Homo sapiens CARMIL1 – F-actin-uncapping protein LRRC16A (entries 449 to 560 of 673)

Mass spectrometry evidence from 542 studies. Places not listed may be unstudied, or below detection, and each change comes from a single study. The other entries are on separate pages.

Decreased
* MG132 vs DMSO in cysteine-free medium [human HEK293T cells]: 2-fold (n=4)
* Ngn2-induced neurons (18 days) vs hiPSCs [human hiPSC-derived Ngn2-induced neurons vs human hiPSCs]: 4.2-fold (n=2)
* day 2 vs day 0 of neuronal differentiation [H9 human embryonic stem cells differentiating into induced neurons by NGN2 induction]: 1.4-fold (n=2)
* day 4 vs day 0 of neuronal differentiation [H9 human embryonic stem cells differentiating into induced neurons by NGN2 induction]: 2.3-fold (n=2)
* day 6 vs day 0 of neuronal differentiation [H9 human embryonic stem cells differentiating into induced neurons by NGN2 induction]: 3.8-fold (n=2)
* day 8 vs day 0 of neuronal differentiation [H9 human embryonic stem cells differentiating into induced neurons by NGN2 induction]: 6-fold (n=2); this study has 2 more such comparisons
* day 7 of neuronal induction vs undifferentiated iPSCs [human iPSC-derived cells carrying doxycycline-inducible NGN2, cultured feeder-free]: 2.1-fold (n=3)
* day 14 of neuronal induction vs undifferentiated iPSCs [human iPSC-derived cells carrying doxycycline-inducible NGN2, cultured feeder-free]: 3.2-fold (n=3)
* JC polyomavirus infection (day 14) vs mock infection [small extracellular vesicles from the supernatant of human iPSC-derived astrocytes]: 1.5-fold (n=4)
* TNFα and IL-1β stimulation (14 days) vs unstimulated [small extracellular vesicles from the supernatant of human iPSC-derived astrocytes]: 1.9-fold (n=5)
* iPSC-derived endothelial cells (day 21) vs undifferentiated iPSCs [human iPSC-derived endothelial cells vs human induced pluripotent stem cells]: 3-fold (n=3)
* day 3 of neuronal differentiation vs undifferentiated iPSCs [human KOLF2.1J iPSCs differentiated into neurons in culture]: 1.9-fold (n=5)
* day 7 of neuronal differentiation vs undifferentiated iPSCs [human KOLF2.1J iPSCs differentiated into neurons in culture]: 4.6-fold (n=5)
* day 10 of neuronal differentiation vs undifferentiated iPSCs [human KOLF2.1J iPSCs differentiated into neurons in culture]: 6.8-fold (n=5)
* day 14 of neuronal differentiation vs undifferentiated iPSCs [human KOLF2.1J iPSCs differentiated into neurons in culture]: 7.8-fold (n=5); this study has 2 more such comparisons
* day 3 vs day 0 of doxycycline-induced NGN3 differentiation [human NGN3-inducible iPSC-derived neurons (NGN3m line) differentiated in culture]: 1.9-fold (n=3)
* day 5 vs day 0 of doxycycline-induced NGN3 differentiation [human NGN3-inducible iPSC-derived neurons (NGN3m line) differentiated in culture]: 4.4-fold (n=3)
* day 5 vs day 3 of doxycycline-induced NGN3 differentiation [human NGN3-inducible iPSC-derived neurons (NGN3m line) differentiated in culture]: 2.4-fold (n=3)
* day 4 of differentiation vs day 0 iPSCs [human Ff-I01 iPSCs differentiated into hepatocyte-like cells in 2D culture]: 1.7-fold (n=2)
* day 7 of differentiation vs day 0 iPSCs [human Ff-I01 iPSCs differentiated into hepatocyte-like cells in 2D culture]: 2.8-fold (n=3)
* day 9 of differentiation vs day 0 iPSCs [human Ff-I01 iPSCs differentiated into hepatocyte-like cells in 2D culture]: 1.6-fold (n=3)
* day 13 of differentiation vs day 0 iPSCs [human Ff-I01 iPSCs differentiated into hepatocyte-like cells in 2D culture]: 1.4-fold (n=3); this study has 2 more such comparisons
* chronic BRAF-inhibitor resistant vs parental, both DMSO-treated [human K029A melanoma cells]: 3.1-fold (n=3)
* lung tumor vs normal tumor-adjacent tissue [lung tissue of non-small cell lung cancer patients]: 1.5-fold (n=25)
* 500 nM brequinar (7 days) vs DMSO [human PaTu-8902 pancreatic cancer cells]: 1.3-fold (n=3)
* 12 h after enzymatic dissociation vs undissociated monolayer [human induced pluripotent stem cell-derived retinal pigment epithelium monolayers]: 1.5-fold (n=3)
* differentiation for 10 days vs undifferentiated, wild type [human SH-SY5Y neuroblastoma cells]: 1.5-fold (n=3)
* 2 days after wounding vs 1 day after wounding [full-thickness skin biopsies from leg wounds of healthy older adults]: 1.5-fold (n=14)
* 7 days after wounding vs 1 day after wounding [full-thickness skin biopsies from leg wounds of healthy older adults]: 1.8-fold (n=14)
* 4 days vs 0 min of differentiation [human pluripotent stem cells differentiating into cerebral organoids]: 1.3-fold (n=4)
* 8 days vs 0 min of differentiation [human pluripotent stem cells differentiating into cerebral organoids]: 1.3-fold (n=4)
* U266 EVs vs MM.1s EVs [extracellular vesicles from human U266 multiple myeloma cells vs extracellular vesicles from human MM.1s multiple myeloma cells]: 4.3-fold (n=3)
* H2O2 (20 min) vs untreated [chromatin fraction of human U2OS cells]: 3-fold (n=4)
* TBXT-inhibiting DARPin D4 vs control DARPin E3_5, both with non-targeting sgRNA [human UM-Chor1 chordoma cells expressing Cas9]: 3-fold (n=3)
* TBXT-inhibiting DARPin D4 vs control DARPin E3_5, both with IGFBP3 knockout [human UM-Chor1 chordoma cells expressing Cas9]: 2.3-fold (n=3)

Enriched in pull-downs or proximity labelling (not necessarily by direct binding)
* CAR-BirA BioID vs control construct [streptavidin pull-downs from human 16HBE bronchial epithelial cells]: quantified only in CAR-BirA (n=4)
* UTP4-GFP pull-down vs control [anti-GFP pull-downs from human HCT116 cells]: 5.6-fold (n=3)
* RPS3A-GFP pull-down vs untagged control [anti-GFP pull-downs from human HCT116 cells]: 5.1-fold (n=3)
* GFP-METTL9 pull-down vs GFP alone [GFP-Trap pull-downs from human HEK-293 T-REx Flp-In cells]: quantified only in GFP-METTL9 (n=3)
* EPHB6-BirA*-FLAG pull-down vs YFP-BirA*-FLAG control [streptavidin pull-downs from human Flp-In T-REx HEK293 cells expressing BirA* fusion proteins, treated with tetracycline and biotin]: 9.4-fold (n=3)
* HA-GABARAP-L2 WT pull-down vs HA-only control [anti-HA pull-downs from human HEK293T cells]: quantified only in GABARAP-L2 WT (n=3)
* EPHA2-BirA*-FLAG BioID vs YFP-BirA*-FLAG control [streptavidin pull-downs from human HEK293 T-REx cells expressing BirA*-FLAG fusions, induced with tetracycline and treated with biotin]: 6.7-fold (n=3)
* CEP63 pull-down vs no-antibody control, DMSO-treated [centrosome-bait immunoprecipitates from iPSC-derived human neural stem cells (day 15)]: quantified only in CEP63 DMSO (n=4)
* anti-DCAF1 pull-down vs IgG pull-down, VPR08 (300)-treated cells [immunoprecipitates from human JJN3 myeloma cells]: quantified only in DCAF1 VPR08 300 (n=3)
* GFP-GABARAP pull-down vs GFP-3xFLAG alone [anti-GFP pull-downs from human MCF-7 cells expressing doxycycline-induced GFP-tagged proteins]: quantified only in GABARAP (n=4)
* GFP-LEO1 pull-down vs blocked beads, untreated cells [GFP-Trap pull-downs from human RPE1-hTERT cells expressing GFP-LEO1]: 2.1-fold (n=4)

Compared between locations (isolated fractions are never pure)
* blood outgrowth endothelial cells vs umbilical vein endothelial cells, both untreated [Homo sapiens]: 3.3-fold lower (n=3)
* nucleus vs cytosol, resting cells [Homo sapiens CD4+ T cells]: 3.7-fold lower (n=3)
* membrane/organelle fraction vs cytosol, resting cells [Homo sapiens CD4+ T cells]: 3-fold lower (n=3)
* isolated cerebral vessels vs bulk cortical tissue [cortical brain tissue of healthy adult humans]: 3.6-fold lower (n=4)
* fibroblasts vs iPSCs [Homo sapiens]: 2.4-fold lower (n=3)
* foreskin fibroblasts vs H9 embryonic stem cells [Homo sapiens]: 1.6-fold lower (n=3)
* foreskin fibroblasts vs HS980 embryonic stem cells [Homo sapiens]: 1.7-fold lower (n=3)
* hepatic stellate cells vs hepatocytes [Homo sapiens]: quantified only in Stellate cells (n=3)
* HepG2 cells vs PH5CH hepatocytes [Homo sapiens]: 1.9-fold lower (n=3)
* HLE cells vs PH5CH hepatocytes [Homo sapiens]: 2.1-fold higher (n=3)
* HUVECs vs iPSCs [Homo sapiens]: quantified only in iPSC (n=3)
* hiPS cells vs HEK293 cells, both carrying inducible KRAB-dCas9 [Homo sapiens]: 15-fold higher (n=3)
* KURAMOCHI vs OVSAHO cells [Homo sapiens]: 7-fold higher (n=6)
* KURAMOCHI vs NIHOVCAR3 cells [Homo sapiens]: 5.2-fold higher (n=6)
* KURAMOCHI vs CAOV3 cells [Homo sapiens]: 2.1-fold higher (n=6)
* CD44-negative GLAST-negative oligodendrocyte-like cells vs CD44-positive GLAST-positive astrocyte-like cells [sorted cells of the IDH1-mutant astrocytoma-derived line LGG275 after growth factor withdrawal]: 2.6-fold lower (n=3)
* PC3 vs 22RV1 cells, both vehicle controls in full medium [Homo sapiens]: 2-fold lower (n=2)
* RKO cells vs iPSCs [Homo sapiens]: 2.8-fold lower (n=3)

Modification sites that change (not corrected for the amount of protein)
* K1184 acetylation (Q5VZK9): HDAC3 knockout with catalytically inactive HDAC3 vs wild type [human HAP1 cells]: 2-fold lower (n=3)
* S1067 phosphorylation (Q5VZK9): 30 min anti-IgM stimulation vs unstimulated, both with DMSO solvent [human BL-2 Burkitt lymphoma cells]: 1.5-fold higher (n=2)
* S1067 phosphorylation (Q5VZK9): 10% serum (10 min) vs untreated [human ML-1 cells]: 1.7-fold higher (n=4)
* S1067 phosphorylation (Q5VZK9): cisplatin for 24 h vs untreated, V5 control cells [human OVCAR5 ovarian cancer cells]: 2.1-fold lower (n=4)
* S1067 phosphorylation (Q5VZK9): cisplatin for 24 h vs untreated, V5-CT45 cells [human OVCAR5 ovarian cancer cells]: quantified only in CT45 untreated (n=4)
* S1067 phosphorylation (Q5VZK9): vvDD-IL2 vaccinia virus infection vs mock [human PANC-1 pancreatic carcinoma cells]: 1.6-fold lower (n=4)
* S1067 phosphorylation (Q5VZK9): 4 days vs 0 min of differentiation [human pluripotent stem cells differentiating into cerebral organoids]: 1.6-fold lower (n=4)
* S1067 phosphorylation (Q5VZK9): 8 days vs 0 min of differentiation [human pluripotent stem cells differentiating into cerebral organoids]: 1.7-fold lower (n=4)
* S1068 phosphorylation (Q5VZK9): 30 min anti-IgM stimulation vs unstimulated, both with DMSO solvent [human BL-2 Burkitt lymphoma cells]: 2.1-fold higher (n=2)
* S1068 phosphorylation (Q5VZK9): 10% serum (10 min) vs untreated [human cardiac myocytes (HCM) in culture]: 2.3-fold lower (n=4)
* S1068 phosphorylation (Q5VZK9): glucagon vs vehicle [human hepatocellular carcinoma cells, phosphopeptide-enriched]: 10-fold higher (n=4)
* S1068 phosphorylation (Q5VZK9): 10% serum (10 min) vs untreated [human ML-1 cells]: 1.7-fold higher (n=4)
* S1093 phosphorylation (Q5VZK9): SARS-CoV-2 infection (24 h) vs mock [human A549-ACE2 cells]: 1.6-fold higher (n=3)
* S1094 phosphorylation (Q5VZK9): 30 min anti-IgM stimulation vs unstimulated, both with DMSO solvent [human BL-2 Burkitt lymphoma cells]: 1.8-fold higher (n=2)
* S1094 phosphorylation (Q5VZK9): CRP-XL (10 µg/ml, 5 min) vs resting [washed blood platelets from healthy adult volunteers]: 1.7-fold higher (n=5)
* S1094 phosphorylation (Q5VZK9): 10% serum (10 min) vs untreated [human DLD-1 cells]: 2.3-fold higher (n=4)
* S1094 phosphorylation (Q5VZK9): MRTX1257 (24 h) vs DMSO [human NCI-H358 lung cancer cells]: 1.3-fold lower (n=4)
* S1094 phosphorylation (Q5VZK9): 10% serum (10 min) vs untreated [human HaCaT cells]: 1.8-fold higher (n=4)
* S1094 phosphorylation (Q5VZK9): Salmonella infection (30 min) vs uninfected [human HCT116 cells]: 1.7-fold lower (n=3)
* S1094 phosphorylation (Q5VZK9): Salmonella infection (2 h) vs uninfected [human HCT116 cells]: 1.8-fold lower (n=3)
* S1094 phosphorylation (Q5VZK9): 4 days vs 0 min of differentiation [human pluripotent stem cells differentiating into cerebral organoids]: 1.9-fold lower (n=4)
* S1094 phosphorylation (Q5VZK9): 8 days vs 0 min of differentiation [human pluripotent stem cells differentiating into cerebral organoids]: 1.8-fold lower (n=4)
* S1094 phosphorylation (Q5VZK9): trametinib (1 µM, 2 h) vs DMSO [human WM239a melanoma cells stably expressing BRAF V600E]: 2.8-fold lower (n=4)
* S1101 phosphorylation (Q5VZK9): 30 min anti-IgM stimulation vs unstimulated, both with DMSO solvent [human BL-2 Burkitt lymphoma cells]: 2.4-fold higher (n=2)
* S1101 phosphorylation (Q5VZK9): 10% serum (10 min) vs untreated [human cardiac myocytes (HCM) in culture]: 2.5-fold higher (n=4)
* S1101 phosphorylation (Q5VZK9): 10% serum (10 min) vs untreated [human DLD-1 cells]: 3-fold higher (n=4)
* S1101 phosphorylation (Q5VZK9): MRTX1257 (24 h) vs DMSO [human NCI-H358 lung cancer cells]: 1.5-fold lower (n=4)
* S1101 phosphorylation (Q5VZK9): 10% serum (10 min) vs untreated [human ML-1 cells]: 3.2-fold higher (n=4)
* S1101 phosphorylation (Q5VZK9): USP7 inhibitor (2 h) vs untreated [human retinal pigment epithelial cells]: 1.4-fold higher (n=3)
* S1101 phosphorylation (Q5VZK9): SCF (30 min) vs untreated [human skin-derived mast cells cultured from skin]: quantified only in SCF 30 min (n=3)
* S1101 phosphorylation (Q5VZK9): SCF (30 min) vs untreated [human skin-derived mast cells cultured from foreskin tissue]: quantified only in SCF 30 min (n=3)
* S1131 phosphorylation (Q5VZK9): cisplatin for 24 h vs untreated, V5 control cells [human OVCAR5 ovarian cancer cells]: 2.2-fold lower (n=4)
* S1150 phosphorylation (Q5VZK9): MRTX1257 (24 h) vs DMSO [human MIA PaCa-2 pancreatic cancer cells]: 1.6-fold higher (n=4)
* S1150 phosphorylation (Q5VZK9): USP7 inhibitor (2 h) vs untreated [human retinal pigment epithelial cells]: 2.1-fold lower (n=3)
* S1150 phosphorylation (Q5VZK9): USP7 inhibitor (4 h) vs untreated [human retinal pigment epithelial cells]: 2.3-fold lower (n=2)
* S1150 phosphorylation (Q5VZK9): okadaic acid vs untreated [human retinal pigment epithelial cells]: 2.3-fold lower (n=3)
* S1150 phosphorylation (Q5VZK9): MRTX1257 (72 h) vs DMSO [human SW837 colorectal cancer cells]: 1.4-fold higher (n=4)
* S1151 phosphorylation (Q5VZK9): MRTX1257 (24 h) vs DMSO [human MIA PaCa-2 pancreatic cancer cells]: 1.5-fold higher (n=4)
* S1151 phosphorylation (Q5VZK9): 4 days vs 0 min of differentiation [human pluripotent stem cells differentiating into cerebral organoids]: 1.9-fold lower (n=4)
* S1151 phosphorylation (Q5VZK9): 8 days vs 0 min of differentiation [human pluripotent stem cells differentiating into cerebral organoids]: 1.9-fold lower (n=4)
* S1151 phosphorylation (Q5VZK9): MRTX1257 (24 h) vs DMSO [human SW837 colorectal cancer cells]: 1.3-fold higher (n=4)
* S1151 phosphorylation (Q5VZK9): MRTX1257 (72 h) vs DMSO [human SW837 colorectal cancer cells]: 1.6-fold higher (n=4)
* S122 phosphorylation (Q5VZK9): MRTX1257 (72 h) vs DMSO [human NCI-H358 lung cancer cells]: 1.7-fold lower (n=4)
* S122 phosphorylation (Q5VZK9): vvDD-IL2 vaccinia virus infection vs mock [human PANC-1 pancreatic carcinoma cells]: 1.8-fold lower (n=4)
* S122 phosphorylation (Q5VZK9): 4 days vs 0 min of differentiation [human pluripotent stem cells differentiating into cerebral organoids]: 1.6-fold lower (n=4)
* S122 phosphorylation (Q5VZK9): 8 days vs 0 min of differentiation [human pluripotent stem cells differentiating into cerebral organoids]: 2.3-fold lower (n=4)
* S122 phosphorylation (Q5VZK9): MRTX1257 (72 h) vs DMSO [human SW837 colorectal cancer cells]: 2-fold lower (n=4)
* S1254 phosphorylation (Q5VZK9): 30 min anti-IgM stimulation vs unstimulated, both with DMSO solvent [human BL-2 Burkitt lymphoma cells]: 1.5-fold higher (n=2)